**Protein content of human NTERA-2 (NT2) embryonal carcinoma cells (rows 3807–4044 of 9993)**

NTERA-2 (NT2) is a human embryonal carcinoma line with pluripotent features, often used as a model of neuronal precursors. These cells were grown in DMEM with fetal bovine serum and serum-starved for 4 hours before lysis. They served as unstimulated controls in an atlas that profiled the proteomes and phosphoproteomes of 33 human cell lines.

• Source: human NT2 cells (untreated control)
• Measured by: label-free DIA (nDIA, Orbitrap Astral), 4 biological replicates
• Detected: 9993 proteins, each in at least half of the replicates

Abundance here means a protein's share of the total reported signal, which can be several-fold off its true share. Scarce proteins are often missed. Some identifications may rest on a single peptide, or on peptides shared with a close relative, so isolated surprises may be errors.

| rank | gene | protein id | description | share (ppm) |
| --- | --- | --- | --- | --- |
| 3807 | SCAF1 | Q9H7N4 | Splicing factor, arginine/serine-rich 19 | 28 |
| 3808 | PAK4 | O96013 | Serine/threonine-protein kinase PAK 4 | 28 |
| 3809 | COX16 | Q9P0S2 | Cytochrome c oxidase assembly protein COX16 homolog, mitochondrial | 28 |
| 3810 | XXYLT1 | Q8NBI6 | Xyloside xylosyltransferase 1 | 28 |
| 3811 | FLVCR1 | Q9Y5Y0 | Choline/ethanolamine transporter FLVCR1 | 28 |
| 3812 | FAM241B | Q96D05 | Protein FAM241B | 28 |
| 3813 | DYSF | O75923 | Dysferlin | 28 |
| 3814 | MED18 | Q9BUE0 | Mediator of RNA polymerase II transcription subunit 18 | 28 |
| 3815 | INIP | Q9NRY2 | SOSS complex subunit C | 28 |
| 3816 | PTGR2 | Q8N8N7 | Prostaglandin reductase 2 | 28 |
| 3817 | ANKFY1 | Q9P2R3 | Rabankyrin-5 | 28 |
| 3818 | BTAF1 | O14981 | TATA-binding protein-associated factor 172 | 28 |
| 3819 | DPYSL4 | O14531 | Dihydropyrimidinase-related protein 4 | 28 |
| 3820 | METTL26 | Q96S19 | Methyltransferase-like 26 | 28 |
| 3821 | NGDN | Q8NEJ9 | Neuroguidin | 28 |
| 3822 | NUP58 | Q9BVL2 | Nucleoporin p58/p45 | 28 |
| 3823 | CASP6 | P55212 | Caspase-6 | 28 |
| 3824 | FKBP15 | Q5T1M5 | FK506-binding protein 15 | 28 |
| 3825 | CHAF1A | Q13111 | Chromatin assembly factor 1 subunit A | 28 |
| 3826 | ID1 | P41134 | DNA-binding protein inhibitor ID-1 | 28 |
| 3827 | CEP250 | Q9BV73 | Centrosome-associated protein CEP250 | 28 |
| 3828 | STXBP2 | Q15833 | Syntaxin-binding protein 2 | 28 |
| 3829 | NCBP3 | Q53F19 | Nuclear cap-binding protein subunit 3 | 28 |
| 3830 | KATNA1 | O75449 | Katanin p60 ATPase-containing subunit A1 | 28 |
| 3831 | CORO2A | Q92828 | Coronin-2A | 28 |
| 3832 | ACBD7 | Q8N6N7 | Acyl-CoA-binding domain-containing protein 7 | 28 |
| 3833 | TPD52L1 | Q16890 | Tumor protein D53 | 28 |
| 3834 | MED6 | O75586 | Mediator of RNA polymerase II transcription subunit 6 | 28 |
| 3835 | RBMS1 | P29558 | RNA-binding motif, single-stranded-interacting protein 1 | 28 |
| 3836 | OCRL | Q01968 | Inositol polyphosphate 5-phosphatase OCRL | 28 |
| 3837 | LAMB2 | P55268 | Laminin subunit beta-2 | 27 |
| 3838 | RABGAP1 | Q9Y3P9 | Rab GTPase-activating protein 1 | 27 |
| 3839 | HEXIM1 | O94992 | Protein HEXIM1 | 27 |
| 3840 | DDX55 | Q8NHQ9 | ATP-dependent RNA helicase DDX55 | 27 |
| 3841 | MEAK7 | Q6P9B6 | MTOR-associated protein MEAK7 | 27 |
| 3842 | ZFPL1 | O95159 | Zinc finger protein-like 1 | 27 |
| 3843 | MECP2 | P51608 | Methyl-CpG-binding protein 2 | 27 |
| 3844 | MARK1 | Q9P0L2 | Serine/threonine-protein kinase MARK1 | 27 |
| 3845 | VPS35L | Q7Z3J2 | VPS35 endosomal protein-sorting factor-like | 27 |
| 3846 | CAMKV | Q8NCB2 | CaM kinase-like vesicle-associated protein | 27 |
| 3847 | YIF1B | Q5BJH7 | Protein YIF1B | 27 |
| 3848 | TBC1D4 | O60343 | TBC1 domain family member 4 | 27 |
| 3849 | HEMK2 | Q9Y5N5 | Methyltransferase HEMK2 | 27 |
| 3850 | TBC1D9B | Q66K14 | TBC1 domain family member 9B | 27 |
| 3851 | SMYD3 | Q9H7B4 | Histone-lysine N-methyltransferase SMYD3 | 27 |
| 3852 | ANAPC4 | Q9UJX5 | Anaphase-promoting complex subunit 4 | 27 |
| 3853 | SYNJ2BP | P57105 | Synaptojanin-2-binding protein | 27 |
| 3854 | PDK1 | Q15118 | [Pyruvate dehydrogenase (acetyl-transferring)] kinase isozyme 1, mitochondrial | 27 |
| 3855 | SUN1 | O94901 | SUN domain-containing protein 1 | 27 |
| 3856 | CORO7 | P57737 | Coronin-7 | 27 |
| 3857 | TACC1 | O75410 | Transforming acidic coiled-coil-containing protein 1 | 27 |
| 3858 | GMPR2 | Q9P2T1 | GMP reductase 2 | 27 |
| 3859 | C11orf68 | Q9H3H3 | UPF0696 protein C11orf68 | 27 |
| 3860 | PPFIA1 | Q13136 | Liprin-alpha-1 | 27 |
| 3861 | B3GAT3 | O94766 | Galactosylgalactosylxylosylprotein 3-beta-glucuronosyltransferase 3 | 27 |
| 3862 | BUB1B | O60566 | Mitotic checkpoint serine/threonine-protein kinase BUB1 beta | 27 |
| 3863 | NUB1 | Q9Y5A7 | NEDD8 ultimate buster 1 | 27 |
| 3864 | INTS4 | Q96HW7 | Integrator complex subunit 4 | 27 |
| 3865 | FTO | Q9C0B1 | Alpha-ketoglutarate-dependent dioxygenase FTO | 27 |
| 3866 | SH3BP4 | Q9P0V3 | SH3 domain-binding protein 4 | 27 |
| 3867 | SPARC | P09486 | SPARC | 27 |
| 3868 | TRNT1 | Q96Q11 | CCA tRNA nucleotidyltransferase 1, mitochondrial | 27 |
| 3869 | POLRMT | O00411 | DNA-directed RNA polymerase, mitochondrial | 27 |
| 3870 | MAFG | O15525 | Transcription factor MafG | 27 |
| 3871 | URM1 | Q9BTM9 | Ubiquitin-related modifier 1 | 27 |
| 3872 | CPD | O75976 | Carboxypeptidase D | 27 |
| 3873 | VPS51 | Q9UID3 | Vacuolar protein sorting-associated protein 51 homolog | 27 |
| 3874 | CLCC1 | Q96S66 | Chloride channel CLIC-like protein 1 | 27 |
| 3875 | STK3 | Q13188 | Serine/threonine-protein kinase 3 | 27 |
| 3876 | HSD17B7 | P56937 | 3-keto-steroid reductase/17-beta-hydroxysteroid dehydrogenase 7 | 27 |
| 3877 | GRK2 | P25098 | Beta-adrenergic receptor kinase 1 | 27 |
| 3878 | C19orf25 | Q9UFG5 | UPF0449 protein C19orf25 | 27 |
| 3879 | MDC1 | Q14676 | Mediator of DNA damage checkpoint protein 1 | 27 |
| 3880 | PTPRZ1 | P23471 | Receptor-type tyrosine-protein phosphatase zeta | 27 |
| 3881 | CNRIP1 | Q96F85 | CB1 cannabinoid receptor-interacting protein 1 | 27 |
| 3882 | PPP4R2 | Q9NY27 | Serine/threonine-protein phosphatase 4 regulatory subunit 2 | 27 |
| 3883 | FBXL12 | Q9NXK8 | F-box/LRR-repeat protein 12 | 27 |
| 3884 | NT5C | Q8TCD5 | 5'(3')-deoxyribonucleotidase, cytosolic type | 27 |
| 3885 | SLC6A6 | P31641 | Sodium- and chloride-dependent taurine transporter | 27 |
| 3886 | STAT6 | P42226 | Signal transducer and activator of transcription 6 | 27 |
| 3887 | ISG15 | P05161 | Ubiquitin-like protein ISG15 | 27 |
| 3888 | BUD13 | Q9BRD0 | BUD13 homolog | 27 |
| 3889 | UBE2G2 | P60604 | Ubiquitin-conjugating enzyme E2 G2 | 27 |
| 3890 | ATXN7L3B | Q96GX2 | Ataxin-7-like protein 3B | 27 |
| 3891 | MAX | P61244 | Protein max | 27 |
| 3892 | SNCB | Q16143 | Beta-synuclein | 27 |
| 3893 | CAPN7 | Q9Y6W3 | Calpain-7 | 27 |
| 3894 | DYNLT1 | P63172 | Dynein light chain Tctex-type 1 | 27 |
| 3895 | RIOX1 | Q9H6W3 | Ribosomal oxygenase 1 | 27 |
| 3896 | CUSTOS | Q96C57 | Protein CUSTOS | 27 |
| 3897 | SCARB1 | Q8WTV0 | Scavenger receptor class B member 1 | 27 |
| 3898 | SELENON | Q9NZV5 | Selenoprotein N | 27 |
| 3899 | ABHD12 | Q8N2K0 | Lysophosphatidylserine lipase ABHD12 | 27 |
| 3900 | NBAS | A2RRP1 | NBAS subunit of NRZ tethering complex | 27 |
| 3901 | SUDS3 | Q9H7L9 | Sin3 histone deacetylase corepressor complex component SDS3 | 27 |
| 3902 | TSC2 | P49815 | Tuberin | 27 |
| 3903 | CTSH | P09668 | Pro-cathepsin H | 27 |
| 3904 | CAND2 | O75155 | Cullin-associated NEDD8-dissociated protein 2 | 27 |
| 3905 | KIF1B | O60333 | Kinesin-like protein KIF1B | 27 |
| 3906 | PRKCD | Q05655 | Protein kinase C delta type | 27 |
| 3907 | RPP38 | P78345 | Ribonuclease P protein subunit p38 | 27 |
| 3908 | UBIAD1 | Q9Y5Z9 | UbiA prenyltransferase domain-containing protein 1 | 27 |
| 3909 | GMDS | O60547 | GDP-mannose 4,6 dehydratase | 27 |
| 3910 | DLGAP4 | Q9Y2H0 | Disks large-associated protein 4 | 27 |
| 3911 | STAMBP | O95630 | STAM-binding protein | 26 |
| 3912 | LIMD2 | Q9BT23 | LIM domain-containing protein 2 | 26 |
| 3913 | COG5 | Q9UP83 | Conserved oligomeric Golgi complex subunit 5 | 26 |
| 3914 | VPS52 | Q8N1B4 | Vacuolar protein sorting-associated protein 52 homolog | 26 |
| 3915 | NUDT15 | Q9NV35 | Nucleotide triphosphate diphosphatase NUDT15 | 26 |
| 3916 | CDK8 | P49336 | Cyclin-dependent kinase 8 | 26 |
| 3917 | MFN1 | Q8IWA4 | Mitofusin-1 | 26 |
| 3918 | SLC27A4 | Q6P1M0 | Long-chain fatty acid transport protein 4 | 26 |
| 3919 | SHPRH | Q149N8 | E3 ubiquitin-protein ligase SHPRH | 26 |
| 3920 | RPAP1 | Q9BWH6 | RNA polymerase II-associated protein 1 | 26 |
| 3921 | ATM | Q13315 | Serine-protein kinase ATM | 26 |
| 3922 | LIPA | P38571 | Lysosomal acid lipase/cholesteryl ester hydrolase | 26 |
| 3923 | COX6A1 | P12074 | Cytochrome c oxidase subunit 6A1, mitochondrial | 26 |
| 3924 | RIMOC1 | A6NDU8 | RAB7A-interacting MON1-CCZ1 complex subunit 1 | 26 |
| 3925 | RRP7A | Q9Y3A4 | Ribosomal RNA-processing protein 7 homolog A | 26 |
| 3926 | CCDC137 | Q6PK04 | Coiled-coil domain-containing protein 137 | 26 |
| 3927 | DOCK6 | Q96HP0 | Dedicator of cytokinesis protein 6 | 26 |
| 3928 | RBMXL1 | Q96E39 | RNA binding motif protein, X-linked-like-1 | 26 |
| 3929 | AGPAT3 | Q9NRZ7 | 1-acyl-sn-glycerol-3-phosphate acyltransferase gamma | 26 |
| 3930 | ABCC3 | O15438 | ATP-binding cassette sub-family C member 3 | 26 |
| 3931 | ARFIP2 | P53365 | Arfaptin-2 | 26 |
| 3932 | SLC2A10 | O95528 | Solute carrier family 2, facilitated glucose transporter member 10 | 26 |
| 3933 | TUT4 | Q5TAX3 | Terminal uridylyltransferase 4 | 26 |
| 3934 | PPP1R2 | P41236 | Protein phosphatase inhibitor 2 | 26 |
| 3935 | TRIM21 | P19474 | E3 ubiquitin-protein ligase TRIM21 | 26 |
| 3936 | WLS | Q5T9L3 | Protein wntless homolog | 26 |
| 3937 | FKBP14 | Q9NWM8 | Peptidyl-prolyl cis-trans isomerase FKBP14 | 26 |
| 3938 | SCARB2 | Q14108 | Lysosome membrane protein 2 | 26 |
| 3939 | TSEN34 | Q9BSV6 | tRNA-splicing endonuclease subunit Sen34 | 26 |
| 3940 | ETNK1 | Q9HBU6 | Ethanolamine kinase 1 | 26 |
| 3941 | MRPL33 | O75394 | Large ribosomal subunit protein bL33m | 26 |
| 3942 | TRAF6 | Q9Y4K3 | TNF receptor-associated factor 6 | 26 |
| 3943 | VPS33A | Q96AX1 | Vacuolar protein sorting-associated protein 33A | 26 |
| 3944 | CD320 | Q9NPF0 | CD320 antigen | 26 |
| 3945 | AMMECR1 | Q9Y4X0 | Nuclear protein AMMECR1 | 26 |
| 3946 | PFKFB4 | Q16877 | 6-phosphofructo-2-kinase/fructose-2,6-bisphosphatase 4 | 26 |
| 3947 | TMEM165 | Q9HC07 | Putative divalent cation/proton antiporter TMEM165 | 26 |
| 3948 | SGF29 | Q96ES7 | SAGA-associated factor 29 | 26 |
| 3949 | UTP14C | Q5TAP6 | U3 small nucleolar RNA-associated protein 14 homolog C | 26 |
| 3950 | RARS2 | Q5T160 | Probable arginine--tRNA ligase, mitochondrial | 26 |
| 3951 | SIRT1 | Q96EB6 | NAD-dependent protein deacetylase sirtuin-1 | 26 |
| 3952 | MPZL1 | O95297 | Myelin protein zero-like protein 1 | 26 |
| 3953 | QSOX2 | Q6ZRP7 | Sulfhydryl oxidase 2 | 26 |
| 3954 | STX3 | Q13277 | Syntaxin-3 | 26 |
| 3955 | PLEKHO2 | Q8TD55 | Pleckstrin homology domain-containing family O member 2 | 26 |
| 3956 | BICD1 | Q96G01 | Protein bicaudal D homolog 1 | 26 |
| 3957 | RABGEF1 | Q9UJ41 | Rab5 GDP/GTP exchange factor | 26 |
| 3958 | GATC | O43716 | Glutamyl-tRNA(Gln) amidotransferase subunit C, mitochondrial | 26 |
| 3959 | ENDOG | Q14249 | Endonuclease G, mitochondrial | 26 |
| 3960 | GSTZ1 | O43708 | Maleylacetoacetate isomerase | 26 |
| 3961 | SLFN11 | Q7Z7L1 | Schlafen family member 11 | 26 |
| 3962 | EIPR1 | Q53HC9 | EARP and GARP complex-interacting protein 1 | 26 |
| 3963 | SMDT1 | Q9H4I9 | Essential MCU regulator, mitochondrial | 26 |
| 3964 | TASOR | Q9UK61 | Protein TASOR | 26 |
| 3965 | MAGED1 | Q9Y5V3 | Melanoma-associated antigen D1 | 26 |
| 3966 | AURKB | Q96GD4 | Aurora kinase B | 26 |
| 3967 | LHFPL2 | Q6ZUX7 | LHFPL tetraspan subfamily member 2 protein | 26 |
| 3968 | NUCB2 | P80303 | Nucleobindin-2 | 26 |
| 3969 | ZNF622 | Q969S3 | Cytoplasmic 60S subunit biogenesis factor ZNF622 | 26 |
| 3970 | GLE1 | Q53GS7 | mRNA export factor GLE1 | 26 |
| 3971 | SSU72 | Q9NP77 | RNA polymerase II subunit A C-terminal domain phosphatase SSU72 | 26 |
| 3972 | NFKB2 | Q00653 | Nuclear factor NF-kappa-B p100 subunit | 26 |
| 3973 | KIAA1217 | Q5T5P2 | Sickle tail protein homolog | 26 |
| 3974 | NFATC2IP | Q8NCF5 | NFATC2-interacting protein | 26 |
| 3975 | PCYT1B | Q9Y5K3 | Choline-phosphate cytidylyltransferase B | 26 |
| 3976 | ALG10 | Q5BKT4 | Dol-P-Glc:Glc(2)Man(9)GlcNAc(2)-PP-Dol alpha-1,2-glucosyltransferase | 26 |
| 3977 | SHOC2 | Q9UQ13 | Leucine-rich repeat protein SHOC-2 | 26 |
| 3978 | MYOF | Q9NZM1 | Myoferlin | 26 |
| 3979 | MRPS11 | P82912 | Small ribosomal subunit protein uS11m | 26 |
| 3980 | LDLRAP1 | Q5SW96 | Low density lipoprotein receptor adapter protein 1 | 26 |
| 3981 | GDF15 | Q99988 | Growth/differentiation factor 15 | 26 |
| 3982 | EPN2 | O95208 | Epsin-2 | 26 |
| 3983 | ZNF592 | Q92610 | Zinc finger protein 592 | 26 |
| 3984 | MICAL1 | Q8TDZ2 | [F-actin]-monooxygenase MICAL1 | 26 |
| 3985 | MIOS | Q9NXC5 | GATOR2 complex protein MIOS | 26 |
| 3986 | MAPK8IP3 | Q9UPT6 | C-Jun-amino-terminal kinase-interacting protein 3 | 26 |
| 3987 | CDC42BPB | Q9Y5S2 | Serine/threonine-protein kinase MRCK beta | 26 |
| 3988 | RALBP1 | Q15311 | RalA-binding protein 1 | 26 |
| 3989 | NOP9 | Q86U38 | Nucleolar protein 9 | 26 |
| 3990 | POLE4 | Q9NR33 | DNA polymerase epsilon subunit 4 | 26 |
| 3991 | SLC7A2 | P52569 | Cationic amino acid transporter 2 | 26 |
| 3992 | TTF2 | Q9UNY4 | Transcription termination factor 2 | 26 |
| 3993 | GATB | O75879 | Glutamyl-tRNA(Gln) amidotransferase subunit B, mitochondrial | 26 |
| 3994 | MOCS2 | O96007 | Molybdopterin synthase catalytic subunit | 26 |
| 3995 | PEX1 | O43933 | Peroxisomal ATPase PEX1 | 26 |
| 3996 | WASHC2A | Q641Q2 | WASH complex subunit 2A | 26 |
| 3997 | PLXNA1 | Q9UIW2 | Plexin-A1 | 26 |
| 3998 | COMT | P21964 | Catechol O-methyltransferase | 26 |
| 3999 | THOC5 | Q13769 | THO complex subunit 5 | 26 |
| 4000 | KDM4F | A0A1W2PPD8 | Probable lysine-specific demethylase 4F | 26 |
| 4001 | COG7 | P83436 | Conserved oligomeric Golgi complex subunit 7 | 26 |
| 4002 | SUGP1 | Q8IWZ8 | SURP and G-patch domain-containing protein 1 | 26 |
| 4003 | VPS33B | Q9H267 | Vacuolar protein sorting-associated protein 33B | 26 |
| 4004 | PIGS | Q96S52 | GPI-anchor transamidase component PIGS | 26 |
| 4005 | RILPL1 | Q5EBL4 | RILP-like protein 1 | 25 |
| 4006 | LTN1 | O94822 | E3 ubiquitin-protein ligase listerin | 25 |
| 4007 | NF1 | P21359 | Neurofibromin | 25 |
| 4008 | MED17 | Q9NVC6 | Mediator of RNA polymerase II transcription subunit 17 | 25 |
| 4009 | HERC1 | Q15751 | Probable E3 ubiquitin-protein ligase HERC1 | 25 |
| 4010 | SUZ12 | Q15022 | Polycomb protein SUZ12 | 25 |
| 4011 | CKAP2 | Q8WWK9 | Cytoskeleton-associated protein 2 | 25 |
| 4012 | SVIL | O95425 | Supervillin | 25 |
| 4013 | RDH13 | Q8NBN7 | Retinol dehydrogenase 13 | 25 |
| 4014 | MORC3 | Q14149 | MORC family CW-type zinc finger protein 3 | 25 |
| 4015 | ARHGAP8 | P85298 | Rho GTPase-activating protein 8 | 25 |
| 4016 | UBL4A | P11441 | Ubiquitin-like protein 4A | 25 |
| 4017 | VPS36 | Q86VN1 | Vacuolar protein-sorting-associated protein 36 | 25 |
| 4018 | PBXIP1 | Q96AQ6 | Pre-B-cell leukemia transcription factor-interacting protein 1 | 25 |
| 4019 | VPS11 | Q9H270 | Vacuolar protein sorting-associated protein 11 homolog | 25 |
| 4020 | SNX7 | Q9UNH6 | Sorting nexin-7 | 25 |
| 4021 | POMP | Q9Y244 | Proteasome maturation protein | 25 |
| 4022 | GPALPP1 | Q8IXQ4 | GPALPP motifs-containing protein 1 | 25 |
| 4023 | PIKFYVE | Q9Y2I7 | 1-phosphatidylinositol 3-phosphate 5-kinase | 25 |
| 4024 | GCHFR | P30047 | GTP cyclohydrolase 1 feedback regulatory protein | 25 |
| 4025 | CMTR1 | Q8N1G2 | Cap-specific mRNA (nucleoside-2'-O-)-methyltransferase 1 | 25 |
| 4026 | MSI1 | O43347 | RNA-binding protein Musashi homolog 1 | 25 |
| 4027 | NDUFB6 | O95139 | NADH dehydrogenase [ubiquinone] 1 beta subcomplex subunit 6 | 25 |
| 4028 | NMNAT1 | Q9HAN9 | Nicotinamide/nicotinic acid mononucleotide adenylyltransferase 1 | 25 |
| 4029 | CCDC93 | Q567U6 | Coiled-coil domain-containing protein 93 | 25 |
| 4030 | RETSAT | Q6NUM9 | All-trans-retinol 13,14-reductase | 25 |
| 4031 | RBM6 | P78332 | RNA-binding protein 6 | 25 |
| 4032 | BNIP3L | O60238 | BCL2/adenovirus E1B 19 kDa protein-interacting protein 3-like | 25 |
| 4033 | TIMM23 | O14925 | Mitochondrial import inner membrane translocase subunit Tim23 | 25 |
| 4034 | PDK3 | Q15120 | [Pyruvate dehydrogenase (acetyl-transferring)] kinase isozyme 3, mitochondrial | 25 |
| 4035 | GPAA1 | O43292 | GPI-anchor transamidase component GPAA1 | 25 |
| 4036 | KAT7 | O95251 | Histone acetyltransferase KAT7 | 25 |
| 4037 | MSMO1 | Q15800 | Methylsterol monooxygenase 1 | 25 |
| 4038 | UBAP2 | Q5T6F2 | Ubiquitin-associated protein 2 | 25 |
| 4039 | CFL2 | Q9Y281 | Cofilin-2 | 25 |
| 4040 | ISCA2 | Q86U28 | Iron-sulfur cluster assembly 2 homolog, mitochondrial | 25 |
| 4041 | TCEAL4 | Q96EI5 | Transcription elongation factor A protein-like 4 | 25 |
| 4042 | PARG | Q86W56 | Poly(ADP-ribose) glycohydrolase | 25 |
| 4043 | CD58 | P19256 | Lymphocyte function-associated antigen 3 | 25 |
| 4044 | SPECC1L | Q69YQ0 | Cytospin-A | 25 |